Title: Metabolites identified in feces of ApoE-knockout mice on a high-fat diet kept in room air

Fecal pellets were collected over several weeks from male ApoE-deficient mice, an atherosclerosis model, after they were switched to a high-fat diet at ten weeks of age. These animals breathed ordinary room air and served as controls for mice exposed to intermittent hypoxia and hypercapnia, which mimics obstructive sleep apnea. Compounds were named by matching their fragment spectra to reference libraries, so the names are putative.

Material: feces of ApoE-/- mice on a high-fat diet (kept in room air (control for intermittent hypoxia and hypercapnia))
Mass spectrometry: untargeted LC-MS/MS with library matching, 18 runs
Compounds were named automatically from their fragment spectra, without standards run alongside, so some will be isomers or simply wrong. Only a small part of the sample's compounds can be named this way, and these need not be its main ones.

compound	runs found in
12-Ketolithocholic acid	18/18
Pantothenic acid	17/18
Cholic acid	14/18
Lumichrome	14/18
Tyrosyl-proline	13/18
Lithocholic acid	12/18
Methionine	10/18
Val-Trp	10/18
Val-Tyr	10/18
Glutamic acid	9/18
Valylproline	8/18
Arginine	7/18
Valylphenylalanine	7/18
Phenylalanine conjugated chenodeoxycholic acid	5/18
Serylphenylalanine	5/18
Alanine conjugated chenodeoxycholic acid	4/18
Glycyl-phenylalanine	4/18
Citrulline	3/18
Met-CDCA	3/18
Aspartic acid	2/18
Equol	2/18
Glycerophosphocholine	2/18
N1-Acetylspermidine	2/18
Spermidine	2/18
Urocanic acid	2/18

Bile acids are prominent, including cholic, lithocholic and 12-ketolithocholic acid. Chenodeoxycholic acid conjugated to phenylalanine, alanine or methionine also appears; such amino-acid conjugates are made by gut bacteria. Many short dipeptides such as Tyr-Pro, Val-Tyr and Val-Trp were matched, as was equol, which gut bacteria make from the soy isoflavone daidzein. The 18 samples came from 10 mice, so some are repeat samplings of the same animals rather than independent individuals.